Fjoh_1739 Isocitrate lyase in Flavobacterium johnsoniae [A5FJ46]

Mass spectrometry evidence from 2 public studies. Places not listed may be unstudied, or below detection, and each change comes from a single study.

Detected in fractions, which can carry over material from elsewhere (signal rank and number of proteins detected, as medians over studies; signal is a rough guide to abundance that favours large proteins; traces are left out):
  cultured cells, culture medium | no. 160 of 1200 (1 study)
  cultured cells, outer membrane | no. 240 of 1800 (1 study)
  cultured cells, soluble fraction | no. 470 of 2400 (1 study)